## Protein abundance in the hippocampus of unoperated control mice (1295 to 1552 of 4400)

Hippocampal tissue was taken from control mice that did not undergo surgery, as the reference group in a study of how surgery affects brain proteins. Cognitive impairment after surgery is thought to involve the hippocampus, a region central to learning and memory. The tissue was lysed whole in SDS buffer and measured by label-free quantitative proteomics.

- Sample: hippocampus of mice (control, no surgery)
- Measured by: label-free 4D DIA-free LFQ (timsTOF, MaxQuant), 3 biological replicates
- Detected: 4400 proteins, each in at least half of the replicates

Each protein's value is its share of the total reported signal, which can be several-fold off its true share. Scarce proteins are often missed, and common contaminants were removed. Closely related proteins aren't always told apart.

Growth arrest-specific protein 7 (Gas7): 100 ppm; Guanine nucleotide-binding protein G(I)/G(S)/G(O) subunit gamma-4 (Gng4): 100 ppm; Vacuolar protein sorting-associated protein VTA1 homolog (Vta1): 100 ppm; Histidine--tRNA ligase, cytoplasmic (Hars1): 100 ppm; Inosine triphosphate pyrophosphatase (Itpa): 100 ppm; 6-phosphogluconate dehydrogenase, decarboxylating (Pgd): 100 ppm; Galectin-1 (Lgals1): 100 ppm; Small ribosomal subunit protein uS12 (Rps23): 100 ppm; Xaa-Pro aminopeptidase 1 (Xpnpep1): 100 ppm; Brefeldin A-inhibited guanine nucleotide-exchange protein 2 (Arfgef2): 100 ppm; NADH dehydrogenase [ubiquinone] 1 beta subcomplex subunit 3 (Ndufb3): 100 ppm; SLIT-ROBO Rho GTPase-activating protein 2 (Srgap2): 100 ppm; Histone-binding protein RBBP7 (Rbbp7): 100 ppm; Coatomer subunit beta' (Copb2): 100 ppm; Rho guanine nucleotide exchange factor 7 (Arhgef7): 100 ppm; Disheveled-associated activator of morphogenesis 2 (Daam2): 100 ppm; Ubiquitin carboxyl-terminal hydrolase 7 (Usp7): 100 ppm; Volume-regulated anion channel subunit LRRC8A (Lrrc8a): 100 ppm.
TBC1 domain family member 10B (Tbc1d10b): 100 ppm; Sorbin and SH3 domain-containing protein 1 (Sorbs1): 100 ppm; AP-3 complex subunit mu-2 (Ap3m2): 100 ppm; Potassium voltage-gated channel subfamily A member 2 (Kcna2): 100 ppm; Small ribosomal subunit protein eS24 (Rps24): 100 ppm; Copine-4 (Cpne4): 100 ppm; Aflatoxin B1 aldehyde reductase member 2 (Akr7a2): 100 ppm; PALM2-AKAP2 fusion protein (Pakap): 100 ppm; Geranylgeranyl transferase type-2 subunit alpha (Rabggta): 100 ppm; Disco-interacting protein 2 homolog B (Dip2b): 100 ppm; Glomulin (Glmn): 100 ppm; Dedicator of cytokinesis protein 9 (Dock9): 100 ppm; Low molecular weight phosphotyrosine protein phosphatase (Acp1): 100 ppm; Casein kinase II subunit beta (Csnk2b): 100 ppm; Toll-interacting protein (Tollip): 100 ppm; Secretory carrier-associated membrane protein 3 (Scamp3): 100 ppm; Plakophilin-4 (Pkp4): 100 ppm; ATP-dependent (S)-NAD(P)H-hydrate dehydratase (Naxd): 100 ppm.
Thymosin beta-10 (Tmsb10): 100 ppm; Enoyl-[acyl-carrier-protein] reductase, mitochondrial (Mecr): 100 ppm; Small ribosomal subunit protein eS28 (Rps28): 100 ppm; Vesicular glutamate transporter 2 (Slc17a6): 100 ppm; Exocyst complex component 7 (Exoc7): 100 ppm; Phosphoribosyl pyrophosphate synthase-associated protein 2 (Prpsap2): 100 ppm; Regulator of microtubule dynamics protein 3 (Rmdn3): 100 ppm; Vacuolar protein sorting-associated protein 51 homolog (Vps51): 99 ppm; Leucine-rich repeat-containing protein 59 (Lrrc59): 99 ppm; Nicotinamide phosphoribosyltransferase (Nampt): 99 ppm; Kinesin-1 heavy chain (Kif5b): 99 ppm; Inositol polyphosphate-4-phosphatase type I A (Inpp4a): 98 ppm; Lamina-associated polypeptide 2, isoforms beta/delta/epsilon/gamma (Tmpo): 98 ppm; Ataxin-10 (Atxn10): 98 ppm; Nitric oxide synthase 1 (Nos1): 98 ppm; OX-2 membrane glycoprotein (Cd200): 98 ppm; Actin-binding LIM protein 2 (Ablim2): 98 ppm; MICOS complex subunit MIC13 (Micos13): 98 ppm.
Small ribosomal subunit protein eS6 (Rps6): 98 ppm; Pyrroline-5-carboxylate reductase 2 (Pycr2): 98 ppm; Sorting nexin-1 (Snx1): 98 ppm; Enhancer of rudimentary homolog (Erh): 97 ppm; NADH dehydrogenase [ubiquinone] 1 alpha subcomplex subunit 2 (Ndufa2): 97 ppm; Large ribosomal subunit protein eL27 (Rpl27): 97 ppm; ATPase family AAA domain-containing protein 3A (Atad3a): 97 ppm; Serine/threonine-protein kinase PAK 3 (Pak3): 97 ppm; Translin (Tsn): 97 ppm; Protein kinase C and casein kinase substrate in neurons protein 2 (Pacsin2): 97 ppm; Bifunctional epoxide hydrolase 2 (Ephx2): 97 ppm; Opalin (Opalin): 97 ppm; Dual E2 ubiquitin-conjugating enzyme/E3 ubiquitin-protein ligase BIRC6 (Birc6): 97 ppm; Contactin-2 (Cntn2): 96 ppm; Small ribosomal subunit protein eS12 (Rps12): 96 ppm; Protein kinase C alpha type (Prkca): 96 ppm; Glutamate--cysteine ligase catalytic subunit (Gclc): 96 ppm; Receptor-type tyrosine-protein phosphatase alpha (Ptpra): 96 ppm.
WW domain-binding protein 2 (Wbp2): 96 ppm; Cysteine desulfurase (Nfs1): 96 ppm; Large ribosomal subunit protein eL18 (Rpl18): 96 ppm; COP9 signalosome complex subunit 7a (Cops7a): 96 ppm; Neuroligin-3 (Nlgn3): 96 ppm; Bifunctional phosphoribosylaminoimidazole carboxylase/phosphoribosylaminoimidazole succinocarboxamide synthetase (Paics): 96 ppm; Ran GTPase-activating protein 1 (Rangap1): 95 ppm; NEDD8-activating enzyme E1 catalytic subunit (Uba3): 95 ppm; Vacuolar protein sorting-associated protein 26A (Vps26a): 95 ppm; Four and a half LIM domains protein 1 (Fhl1): 95 ppm; Protein phosphatase 1 regulatory subunit 12A (Ppp1r12a): 95 ppm; Elongation factor 1-delta (Eef1d): 95 ppm; Methylcrotonoyl-CoA carboxylase beta chain, mitochondrial (Mccc2): 95 ppm; Eukaryotic translation initiation factor 2 subunit 1 (Eif2s1): 95 ppm; Brefeldin A-inhibited guanine nucleotide-exchange protein 3 (Arfgef3): 95 ppm; Coatomer subunit delta (Arcn1): 95 ppm; Putative hydrolase DDAH2 (Ddah2): 94 ppm; V-type proton ATPase subunit S1 (Atp6ap1): 94 ppm.
Annexin A11 (Anxa11): 94 ppm; Endophilin-A2 (Sh3gl1): 94 ppm; Eukaryotic translation initiation factor 3 subunit L (Eif3l): 94 ppm; Copper transport protein ATOX1 (Atox1): 93 ppm; Serine/threonine-protein kinase MRCK beta (Cdc42bpb): 93 ppm; Crk-like protein (Crkl): 93 ppm; Monofunctional C1-tetrahydrofolate synthase, mitochondrial (Mthfd1l): 93 ppm; Ubiquitin-protein ligase E3A (Ube3a): 93 ppm; Cyclin-G-associated kinase (Gak): 93 ppm; Proto-oncogene tyrosine-protein kinase Src (Src): 93 ppm; Acylphosphatase-1 (Acyp1): 93 ppm; Splicing factor U2AF 65 kDa subunit (U2af2): 92 ppm; Tight junction protein 1 (Tjp1): 92 ppm; UV excision repair protein RAD23 homolog B (Rad23b): 92 ppm; Phosphoenolpyruvate carboxykinase [GTP], mitochondrial (Pck2): 92 ppm; BOS complex subunit NOMO1 (Nomo1): 92 ppm; NADH-cytochrome b5 reductase 1 (Cyb5r1): 92 ppm; Large ribosomal subunit protein uL15 (Rpl27a): 92 ppm.
Syndetin (Vps50): 91 ppm; MICOS complex subunit Mic26 (Apoo): 91 ppm; Wolframin (Wfs1): 91 ppm; Disintegrin and metalloproteinase domain-containing protein 23 (Adam23): 91 ppm; Nuclear transport factor 2 (Nutf2): 91 ppm; Voltage-dependent L-type calcium channel subunit beta-4 (Cacnb4): 91 ppm; Histone H1.0 (H1-0): 91 ppm; ADP-ribosylation factor-like protein 3 (Arl3): 90 ppm; Arf-GAP with SH3 domain, ANK repeat and PH domain-containing protein 1 (Asap1): 90 ppm; Mitochondrial import inner membrane translocase subunit Tim13 (Timm13): 90 ppm; ELAV-like protein 4 (Elavl4): 90 ppm; Syntaxin-7 (Stx7): 90 ppm; Quinone oxidoreductase (Cryz): 90 ppm; Dehydrogenase/reductase SDR family member 1 (Dhrs1): 90 ppm; Large ribosomal subunit protein eL28 (Rpl28): 89 ppm; Very-long-chain (3R)-3-hydroxyacyl-CoA dehydratase 3 (Hacd3): 89 ppm; COP9 signalosome complex subunit 8 (Cops8): 89 ppm; Catalase (Cat): 89 ppm.
Clustered mitochondria protein homolog (Cluh): 89 ppm; G-protein coupled receptor 37-like 1 (Gpr37l1): 89 ppm; NADP-dependent malic enzyme, mitochondrial (Me3): 89 ppm; Synaptotagmin-2 (Syt2): 89 ppm; Programmed cell death protein 6 (Pdcd6): 89 ppm; Exocyst complex component 8 (Exoc8): 89 ppm; Tumor protein p63-regulated gene 1-like protein (Tprg1l): 89 ppm; AMP deaminase 2 (Ampd2): 88 ppm; Coiled-coil domain-containing protein 85A (Ccdc85a): 88 ppm; Disks large-associated protein 3 (Dlgap3): 88 ppm; Coronin-7 (Coro7): 88 ppm; Protein TANC2 (Tanc2): 88 ppm; Adenylosuccinate lyase (Adsl): 88 ppm; NEDD8-activating enzyme E1 regulatory subunit (Nae1): 88 ppm; Secernin-3 (Scrn3): 87 ppm; SEC14-like protein 2 (Sec14l2): 87 ppm; Large ribosomal subunit protein eL38 (Rpl38): 87 ppm; SUMO-activating enzyme subunit 2 (Uba2): 87 ppm.
Parathymosin (Ptms): 87 ppm; Rab3 GTPase-activating protein non-catalytic subunit (Rab3gap2): 87 ppm; Glucosamine-6-phosphate deaminase 1 (Gnpda1): 87 ppm; GTPase KRas (Kras): 87 ppm; Fructosamine-3-kinase (Fn3k): 87 ppm; Inositol polyphosphate 1-phosphatase (Inpp1): 87 ppm; Mitochondrial import inner membrane translocase subunit TIM50 (Timm50): 87 ppm; Pre-mRNA-processing factor 19 (Prpf19): 87 ppm; Sorting nexin-27 (Snx27): 87 ppm; 116 kDa U5 small nuclear ribonucleoprotein component (Eftud2): 87 ppm; 5'(3')-deoxyribonucleotidase, cytosolic type (Nt5c): 87 ppm; Catenin delta-1 (Ctnnd1): 87 ppm; Erlin-2 (Erlin2): 87 ppm; Biliverdin reductase A (Blvra): 87 ppm; Caytaxin (Atcay): 86 ppm; Isobutyryl-CoA dehydrogenase, mitochondrial (Acad8): 86 ppm; Glutaredoxin-related protein 5, mitochondrial (Glrx5): 86 ppm; Heme-binding protein 1 (Hebp1): 86 ppm.
NADH dehydrogenase [ubiquinone] 1 beta subcomplex subunit 11, mitochondrial (Ndufb11): 86 ppm; Proteasome subunit beta type-6 (Psmb6): 86 ppm; THO complex subunit 4 (Alyref): 86 ppm; WD repeat-containing protein 37 (Wdr37): 86 ppm; Actin-binding LIM protein 1 (Ablim1): 86 ppm; Gamma-aminobutyric acid receptor subunit alpha-1 (Gabra1): 86 ppm; Mammalian ependymin-related protein 1 (Epdr1): 85 ppm; Dystrobrevin alpha (Dtna): 85 ppm; Epsin-2 (Epn2): 85 ppm; Cullin-1 (Cul1): 85 ppm; Aspartyl aminopeptidase (Dnpep): 85 ppm; Glutathione S-transferase A4 (Gsta4): 85 ppm; Hepatoma-derived growth factor-related protein 3 (Hdgfl3): 85 ppm; Transformer-2 protein homolog beta (Tra2b): 85 ppm; PI-PLC X domain-containing protein 3 (Plcxd3): 85 ppm; Rho GTPase-activating protein 32 (Arhgap32): 84 ppm; Large ribosomal subunit protein uL16 (Rpl10/Rpl10l): 84 ppm; Ras-related protein Rap-1b (Rap1b): 84 ppm.
Eukaryotic translation initiation factor 4 gamma 3 (Eif4g3): 84 ppm; CUGBP Elav-like family member 2 (Celf2): 84 ppm; Numb-like protein (Numbl): 84 ppm; Eukaryotic translation initiation factor 5 (Eif5): 84 ppm; Leucine-rich repeat-containing protein 47 (Lrrc47): 84 ppm; N-acylneuraminate cytidylyltransferase (Cmas): 84 ppm; Hepatocyte growth factor-regulated tyrosine kinase substrate (Hgs): 84 ppm; Arf-GAP domain and FG repeat-containing protein 1 (Agfg1): 84 ppm; Metabotropic glutamate receptor 2 (Grm2): 84 ppm; EPM2A-interacting protein 1 (Epm2aip1): 84 ppm; Large ribosomal subunit protein uL5 (Rpl11): 84 ppm; Transmembrane emp24 domain-containing protein 10 (Tmed10): 84 ppm; Actin-related protein 10 (Actr10): 84 ppm; Nuclease EXOG, mitochondrial (Exog): 84 ppm; Actin-related protein 2/3 complex subunit 5 (Arpc5): 83 ppm; Small ribosomal subunit protein eS7 (Rps7): 83 ppm; Capping protein, Arp2/3 and myosin-I linker protein 2 (Carmil2): 83 ppm; Dipeptidyl peptidase 3 (Dpp3): 83 ppm.
Pre-mRNA-processing-splicing factor 8 (Prpf8): 83 ppm; ATP-dependent RNA helicase DHX15 (Dhx15): 83 ppm; Protein IMPACT (Impact): 83 ppm; UDP-glucose:glycoprotein glucosyltransferase 1 (Uggt1): 83 ppm; Neuroligin-2 (Nlgn2): 83 ppm; Eukaryotic translation initiation factor 3 subunit C (Eif3c): 83 ppm; MAP6 domain-containing protein 1 (Map6d1): 83 ppm; FXYD domain-containing ion transport regulator 6 (Fxyd6): 82 ppm; Exocyst complex component 5 (Exoc5): 82 ppm; Beta-arrestin-1 (Arrb1): 82 ppm; NEDD8-conjugating enzyme Ubc12 (Ube2m): 82 ppm; V-type proton ATPase subunit G 1 (Atp6v1g1): 82 ppm; Striatin-4 (Strn4): 82 ppm; Stathmin-2 (Stmn2): 82 ppm; Putative adenosylhomocysteinase 3 (Ahcyl2): 82 ppm; Small ribosomal subunit protein eS10 (Rps10): 82 ppm; Malignant T-cell-amplified sequence 1 (Mcts1): 81 ppm; Serine/threonine-protein kinase WNK2 (Wnk2): 81 ppm.
Endoplasmic reticulum resident protein 29 (Erp29): 81 ppm; Ras-related protein Ral-B (Ralb): 81 ppm; Adenylate kinase 4, mitochondrial (Ak4): 81 ppm; BTB/POZ domain-containing protein 8 (Btbd8): 81 ppm; Receptor-type tyrosine-protein phosphatase N2 (Ptprn2): 81 ppm; OCIA domain-containing protein 2 (Ociad2): 81 ppm; WD repeat-containing protein 48 (Wdr48): 80 ppm; CREB-regulated transcription coactivator 1 (Crtc1): 80 ppm; Small ribosomal subunit protein eS19 (Rps19): 80 ppm; Heterogeneous nuclear ribonucleoprotein H2 (Hnrnph2): 80 ppm; Small ribosomal subunit protein eS27 (Rps27): 80 ppm; Leucine-rich repeat-containing protein 57 (Lrrc57): 80 ppm; Hepatoma-derived growth factor (Hdgf): 80 ppm; Iron-sulfur clusters transporter ABCB7, mitochondrial (Abcb7): 80 ppm; Calcium/calmodulin-dependent protein kinase type IV (Camk4): 80 ppm; Striatin-3 (Strn3): 80 ppm; Eukaryotic translation initiation factor 1b (Eif1b): 80 ppm; [Pyruvate dehydrogenase (acetyl-transferring)] kinase isozyme 2, mitochondrial (Pdk2): 79 ppm.
Small nuclear ribonucleoprotein Sm D2 (Snrpd2): 79 ppm; Golgi reassembly-stacking protein 2 (Gorasp2): 79 ppm; Spermidine synthase (Srm): 79 ppm; Outer mitochondrial transmembrane helix translocase (Atad1): 79 ppm; Enoyl-CoA delta isomerase 2 (Eci2): 79 ppm; Eukaryotic translation initiation factor 2 subunit 2 (Eif2s2): 79 ppm; Eukaryotic translation initiation factor 3 subunit I (Eif3i): 79 ppm; Myeloid-associated differentiation marker (Myadm): 79 ppm; Glycine dehydrogenase (decarboxylating), mitochondrial (Gldc): 79 ppm; mRNA cap guanine-N(7) methyltransferase (Rnmt): 79 ppm; Lethal(2) giant larvae protein homolog 1 (Llgl1): 79 ppm; S-adenosylmethionine synthase isoform type-2 (Mat2a): 79 ppm; Rap guanine nucleotide exchange factor 4 (Rapgef4): 79 ppm; Synapsin-3 (Syn3): 79 ppm; Peptidyl-prolyl cis-trans isomerase FKBP3 (Fkbp3): 78 ppm; Protein phosphatase 1 regulatory subunit 21 (Ppp1r21): 78 ppm; Huntingtin-interacting protein 1-related protein (Hip1r): 78 ppm; SPARC-like protein 1 (Sparcl1): 78 ppm.
Serine hydrolase RBBP9 (Rbbp9): 78 ppm; Cofilin-2 (Cfl2): 78 ppm; Metaxin-2 (Mtx2): 78 ppm; Endophilin-A3 (Sh3gl3): 78 ppm; Protein FAM162A (Fam162a): 78 ppm; Large ribosomal subunit protein eL19 (Rpl19): 77 ppm.